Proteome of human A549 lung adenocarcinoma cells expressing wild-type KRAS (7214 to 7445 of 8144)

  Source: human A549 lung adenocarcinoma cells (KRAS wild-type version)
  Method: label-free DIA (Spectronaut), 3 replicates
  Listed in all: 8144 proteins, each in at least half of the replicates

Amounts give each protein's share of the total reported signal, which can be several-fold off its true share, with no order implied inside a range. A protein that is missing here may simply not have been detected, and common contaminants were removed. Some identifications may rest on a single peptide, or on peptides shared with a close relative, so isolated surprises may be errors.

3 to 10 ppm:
Gene name	Accession	Protein
ABRAXAS1	Q6UWZ7	BRCA1-A complex subunit Abraxas 1
ACCS	Q96QU6	1-aminocyclopropane-1-carboxylate synthase-like protein 1
ACTN2	P35609	Alpha-actinin-2
ADAT1	Q9BUB4	tRNA-specific adenosine deaminase 1
ALMS1	Q8TCU4	Centrosome-associated protein ALMS1
AMN1	Q8IY45	Protein AMN1 homolog
APBB1IP	Q7Z5R6	Amyloid beta A4 precursor protein-binding family B member 1-interacting protein
ARAP3	Q8WWN8	Arf-GAP with Rho-GAP domain, ANK repeat and PH domain-containing protein 3
ARL13B	Q3SXY8	ADP-ribosylation factor-like protein 13B
ASGR1	P07306	Asialoglycoprotein receptor 1
ASNSD1	Q9NWL6	Asparagine synthetase domain-containing protein 1
ATG4C	Q96DT6	Cysteine protease ATG4C
AURKAIP1	Q9NWT8	Small ribosomal subunit protein mS38
BCL2L11	O43521	Bcl-2-like protein 11
BNC2	Q6ZN30	Zinc finger protein basonuclin-2
BRCA2	P51587	Breast cancer type 2 susceptibility protein
C1orf174	Q8IYL3	UPF0688 protein C1orf174
C1S	P09871	Complement C1s subcomponent
C2CD2L	O14523	Phospholipid transfer protein C2CD2L
C4A	P0C0L4	Complement C4-A
CCDC102B	Q68D86	Coiled-coil domain-containing protein 102B
CCDC106	Q9BWC9	Coiled-coil domain-containing protein 106
CCDC117	Q8IWD4	Coiled-coil domain-containing protein 117
CCNQ	Q8N1B3	Cyclin-Q
CENPX	A8MT69	Centromere protein X
CKAP2	Q8WWK9	Cytoskeleton-associated protein 2
CMC2	Q9NRP2	COX assembly mitochondrial protein 2 homolog
CYB561	P49447	Transmembrane ascorbate-dependent reductase CYB561
CYP2U1	Q7Z449	Cytochrome P450 2U1
DCP2	Q8IU60	m7GpppN-mRNA hydrolase
DCUN1D3	Q8IWE4	DCN1-like protein 3
DGKQ	P52824	Diacylglycerol kinase theta
DPYD	Q12882	Dihydropyrimidine dehydrogenase [NADP(+)]
EFCAB7	A8K855	EF-hand calcium-binding domain-containing protein 7
ELL	P55199	RNA polymerase II elongation factor ELL
EPC2	Q52LR7	Enhancer of polycomb homolog 2
ETV3	P41162	ETS translocation variant 3
EXTL2	Q9UBQ6	Exostosin-like 2
FANCB	Q8NB91	Fanconi anemia group B protein
FBXL15	Q9H469	F-box/LRR-repeat protein 15
FBXO33	Q7Z6M2	F-box only protein 33
FBXO42	Q6P3S6	F-box only protein 42
FBXO45	P0C2W1	F-box/SPRY domain-containing protein 1
FMNL3	Q8IVF7	Formin-like protein 3
FNIP1	Q8TF40	Folliculin-interacting protein 1
FUNDC1	Q8IVP5	FUN14 domain-containing protein 1
GFER	P55789	FAD-linked sulfhydryl oxidase ALR
GPRC5C	Q9NQ84	G-protein coupled receptor family C group 5 member C
HERC5	Q9UII4	E3 ISG15--protein ligase HERC5
HOXC8	P31273	Homeobox protein Hox-C8
IFIH1	Q9BYX4	Interferon-induced helicase C domain-containing protein 1
IL1RAP	Q9NPH3	Interleukin-1 receptor accessory protein
LATS2	Q9NRM7	Serine/threonine-protein kinase LATS2
LEPROTL1	O95214	Leptin receptor overlapping transcript-like 1
LIN37	Q96GY3	Protein lin-37 homolog
LMBRD1	Q9NUN5	Lysosomal cobalamin transport escort protein LMBD1
LONRF2	Q1L5Z9	LON peptidase N-terminal domain and RING finger protein 2
MAPKAPK5	Q8IW41	MAP kinase-activated protein kinase 5
MCRS1	Q96EZ8	Microspherule protein 1
MLH3	Q9UHC1	DNA mismatch repair protein Mlh3
MMACHC	Q9Y4U1	Cyanocobalamin reductase / alkylcobalamin dealkylase
MMADHC	Q9H3L0	Cobalamin trafficking protein CblD
MTRF1L	Q9UGC7	Peptide chain release factor 1-like, mitochondrial
MUC5AC	P98088	Mucin-5AC
MYO9A	B2RTY4	Unconventional myosin-IXa
N4BP2	Q86UW6	NEDD4-binding protein 2
NDRG4	Q9ULP0	Protein NDRG4
NDUFA1	O15239	NADH dehydrogenase [ubiquinone] 1 alpha subcomplex subunit 1
NDUFAF1	Q9Y375	Complex I intermediate-associated protein 30, mitochondrial
NEO1	Q92859	Neogenin
NSD1	Q96L73	Histone-lysine N-methyltransferase, H3 lysine-36 specific
OGFRL1	Q5TC84	Opioid growth factor receptor-like protein 1
OGG1	O15527	N-glycosylase/DNA lyase
OPHN1	O60890	Oligophrenin-1
PAM	P19021	Peptidyl-glycine alpha-amidating monooxygenase
PAN2	Q504Q3	PAN2-PAN3 deadenylation complex catalytic subunit PAN2
PARS2	Q7L3T8	Probable proline--tRNA ligase, mitochondrial
PEX26	Q7Z412	Peroxisome assembly protein 26
PIAS3	Q9Y6X2	E3 SUMO-protein ligase PIAS3
PIBF1	Q8WXW3	Progesterone-induced-blocking factor 1
PIGB	Q92521	GPI alpha-1,2-mannosyltransferase 3
PKN3	Q6P5Z2	Serine/threonine-protein kinase N3
PKP2	Q99959	Plakophilin-2
PLCB1	Q9NQ66	1-phosphatidylinositol 4,5-bisphosphate phosphodiesterase beta-1
PLCE1	Q9P212	1-phosphatidylinositol 4,5-bisphosphate phosphodiesterase epsilon-1
PLEKHA2	Q9HB19	Pleckstrin homology domain-containing family A member 2
PLEKHO2	Q8TD55	Pleckstrin homology domain-containing family O member 2
PPM1L	Q5SGD2	Protein phosphatase 1L
PRSS23	O95084	Serine protease 23
PTPN3	P26045	Tyrosine-protein phosphatase non-receptor type 3
PYGO2	Q9BRQ0	Pygopus homolog 2
R3HDM4	Q96D70	R3H domain-containing protein 4
RAB28	P51157	Ras-related protein Rab-28
RALGAPA2	Q2PPJ7	Ral GTPase-activating protein subunit alpha-2
REXO1	Q8N1G1	RNA exonuclease 1 homolog
RFWD3	Q6PCD5	E3 ubiquitin-protein ligase RFWD3
RFX2	P48378	DNA-binding protein RFX2
RGS20	O76081	Regulator of G-protein signaling 20
RMI1	Q9H9A7	RecQ-mediated genome instability protein 1
RMI2	Q96E14	RecQ-mediated genome instability protein 2
RNF216	Q9NWF9	E3 ubiquitin-protein ligase RNF216
RNPC3	Q96LT9	RNA-binding region-containing protein 3
RPP25	Q9BUL9	Ribonuclease P protein subunit p25
RSPO3	Q9BXY4	R-spondin-3
SAMD11	Q96NU1	Sterile alpha motif domain-containing protein 11
SARAF	Q96BY9	Store-operated calcium entry-associated regulatory factor
SENP1	Q9P0U3	Sentrin-specific protease 1
SERGEF	Q9UGK8	Secretion-regulating guanine nucleotide exchange factor
SETD1B	Q9UPS6	Histone-lysine N-methyltransferase SETD1B
SFMBT1	Q9UHJ3	Scm-like with four MBT domains protein 1
SGK3	Q96BR1	Serine/threonine-protein kinase Sgk3
SGSH	P51688	N-sulphoglucosamine sulphohydrolase
SHQ1	Q6PI26	Protein SHQ1 homolog
SHROOM1	Q2M3G4	Protein Shroom1
SIK3	Q9Y2K2	Serine/threonine-protein kinase SIK3
SLC25A36	Q96CQ1	Solute carrier family 25 member 36
SLFN11	Q7Z7L1	Schlafen family member 11
SMUG1	Q53HV7	Single-strand selective monofunctional uracil DNA glycosylase
SMURF1	Q9HCE7	E3 ubiquitin-protein ligase SMURF1
SORL1	Q92673	Sortilin-related receptor
SPTBN2	O15020	Spectrin beta chain, non-erythrocytic 2
SUN1	O94901	SUN domain-containing protein 1
SYNM	O15061	Synemin
SZT2	Q5T011	KICSTOR complex protein SZT2
TDRD12	Q587J7	Putative ATP-dependent RNA helicase TDRD12
TMEM127	O75204	Transmembrane protein 127
TMEM138	Q9NPI0	Transmembrane protein 138
TMEM242	Q9NWH2	Transmembrane protein 242
TMEM243	Q9BU79	Transmembrane protein 243
TMEM59	Q9BXS4	Transmembrane protein 59
TMEM69	Q5SWH9	Transmembrane protein 69
TPST1	O60507	Protein-tyrosine sulfotransferase 1
TXNDC11	Q6PKC3	Thioredoxin domain-containing protein 11
UBE2E3	Q969T4	Ubiquitin-conjugating enzyme E2 E3
UBXN2A	P68543	UBX domain-containing protein 2A
UGT2A3	Q6UWM9	UDP-glucuronosyltransferase 2A3
USP36	Q9P275	Ubiquitin carboxyl-terminal hydrolase 36
UTP11	Q9Y3A2	Probable U3 small nucleolar RNA-associated protein 11
VCAN	P13611	Versican core protein
WWC2	Q6AWC2	Protein WWC2
ZC3H12A	Q5D1E8	Endoribonuclease ZC3H12A
ZFAND5	O76080	AN1-type zinc finger protein 5
ZHX3	Q9H4I2	Zinc fingers and homeoboxes protein 3
ZNRF1	Q8ND25	E3 ubiquitin-protein ligase ZNRF1

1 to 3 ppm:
Symbol	Protein id	Description
AADAT	Q8N5Z0	Kynurenine/alpha-aminoadipate aminotransferase, mitochondrial
ADCK5	Q3MIX3	Uncharacterized aarF domain-containing protein kinase 5
ADGRG2	Q8IZP9	Adhesion G-protein coupled receptor G2
AGA	P20933	N(4)-(beta-N-acetylglucosaminyl)-L-asparaginase
AGO3	Q9H9G7	Protein argonaute-3
AMOTL2	Q9Y2J4	Angiomotin-like protein 2
ANKRD9	Q96BM1	Ankyrin repeat domain-containing protein 9
ARHGEF39	Q8N4T4	Rho guanine nucleotide exchange factor 39
ATL1	Q8WXF7	Atlastin-1
B3GNTL1	Q67FW5	Queuosine-tRNA galactosyltransferase
BMP1	P13497	Bone morphogenetic protein 1
BRD9	Q9H8M2	Bromodomain-containing protein 9
BTRC	Q9Y297	F-box/WD repeat-containing protein 1A
CALCOCO1	Q9P1Z2	Calcium-binding and coiled-coil domain-containing protein 1
CCNL1	Q9UK58	Cyclin-L1
CEP290	O15078	Centrosomal protein of 290 kDa
CERS1	P27544	Ceramide synthase 1
CKS1B	P61024	Cyclin-dependent kinases regulatory subunit 1
CMTM7	Q96FZ5	CKLF-like MARVEL transmembrane domain-containing protein 7
CNNM1	Q9NRU3	Metal transporter CNNM1
CNST	Q6PJW8	Consortin
COL4A3	Q01955	Collagen alpha-3(IV) chain
COPZ2	Q9P299	Coatomer subunit zeta-2
CTDSPL	O15194	CTD small phosphatase-like protein
DCAF15	Q66K64	DDB1- and CUL4-associated factor 15
DEPDC1B	Q8WUY9	DEP domain-containing protein 1B
DVL3	Q92997	Segment polarity protein dishevelled homolog DVL-3
DYNC2I1	Q8WVS4	Cytoplasmic dynein 2 intermediate chain 1
EMB	Q6PCB8	Embigin
FBXW4	P57775	F-box/WD repeat-containing protein 4
GAS2L1	Q99501	GAS2-like protein 1
H2AX	P16104	Histone H2AX
HECTD4	Q9Y4D8	Probable E3 ubiquitin-protein ligase HECTD4
HMG20A	Q9NP66	High mobility group protein 20A
HMGCR	P04035	3-hydroxy-3-methylglutaryl-coenzyme A reductase
HOMER3	Q9NSC5	Homer protein homolog 3
KLHL26	Q53HC5	Kelch-like protein 26
LIAS	O43766	Lipoyl synthase, mitochondrial
LIN54	Q6MZP7	Protein lin-54 homolog
LMBRD2	Q68DH5	G-protein coupled receptor-associated protein LMBRD2
MAGEA1	P43355	Melanoma-associated antigen 1
MAGEA4	P43358	Melanoma-associated antigen 4
MCEE	Q96PE7	Methylmalonyl-CoA epimerase, mitochondrial
MCM10	Q7L590	Protein MCM10 homolog
MGMT	P16455	Methylated-DNA--protein-cysteine methyltransferase
MNT	Q99583	Max-binding protein MNT
MROH1	Q8NDA8	Maestro heat-like repeat-containing protein family member 1
MTNAP1	Q9BSJ5	Mitochondrial nucleoid-associated protein 1
MYRF	Q9Y2G1	Myelin regulatory factor
NEK1	Q96PY6	Serine/threonine-protein kinase Nek1
NIBAN1	Q9BZQ8	Protein Niban 1
PCDH1	Q08174	Protocadherin-1
PLAUR	Q03405	Urokinase plasminogen activator surface receptor
POM121	Q96HA1	Nuclear envelope pore membrane protein POM 121
RLIM	Q9NVW2	E3 ubiquitin-protein ligase RLIM
RPGR	Q92834	X-linked retinitis pigmentosa GTPase regulator
SCOC	Q9UIL1	Short coiled-coil protein
SEMA4C	Q9C0C4	Semaphorin-4C
SHC2	P98077	SHC-transforming protein 2
SLX4	Q8IY92	Structure-specific endonuclease subunit SLX4
SNX21	Q969T3	Sorting nexin-21
SP2	Q02086	Transcription factor Sp2
SPICE1	Q8N0Z3	Spindle and centriole-associated protein 1
STK19	STK19	
SUPT20H	Q8NEM7	Transcription factor SPT20 homolog
TAF13	Q15543	Transcription initiation factor TFIID subunit 13
TAF3	Q5VWG9	Transcription initiation factor TFIID subunit 3
TBC1D8B	Q0IIM8	TBC1 domain family member 8B
TGIF1	Q15583	Homeobox protein TGIF1
TIGD5	Q53EQ6	Tigger transposable element-derived protein 5
TMCO4	Q5TGY1	Transmembrane and coiled-coil domain-containing protein 4
TMEM268	Q5VZI3	Transmembrane protein 268
TMEM87B	Q96K49	Transmembrane protein 87B
TNKS	O95271	Poly [ADP-ribose] polymerase tankyrase-1
TRDMT1	O14717	tRNA (cytosine(38)-C(5))-methyltransferase
TRIM27	P14373	Zinc finger protein RFP
TRIM41	Q8WV44	E3 ubiquitin-protein ligase TRIM41
TRPM6	Q9BX84	Transient receptor potential cation channel subfamily M member 6
WDR47	O94967	WD repeat-containing protein 47
YJU2B	P13994	Probable splicing factor YJU2B
ZBTB1	Q9Y2K1	Zinc finger and BTB domain-containing protein 1
ZBTB21	Q9ULJ3	Zinc finger and BTB domain-containing protein 21
ZCCHC7	Q8N3Z6	Zinc finger CCHC domain-containing protein 7
ZDHHC12	Q96GR4	Palmitoyltransferase ZDHHC12
ZDHHC9	Q9Y397	Palmitoyltransferase ZDHHC9
ZNF141	Q15928	Zinc finger protein 141
ZNF564	Q8TBZ8	Zinc finger protein 564
ZNF629	Q9UEG4	Zinc finger protein 629